HexCer 18:1;O2/26:0;O

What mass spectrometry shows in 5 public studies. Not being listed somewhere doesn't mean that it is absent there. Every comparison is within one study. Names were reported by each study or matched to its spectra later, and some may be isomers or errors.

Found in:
• bone (Homo sapiens) | 1 study
• stool (Homo sapiens) | 1 study
• superior frontal grey matter (Homo sapiens) | 1 study
• superior frontal white matter (Homo sapiens) | 1 study
• superior parietal grey matter (Homo sapiens) | 1 study
• superior parietal white matter (Homo sapiens) | 1 study
• dorsolateral prefrontal cortex (Homo sapiens) | 1 study
• brain (Mus musculus) | 1 study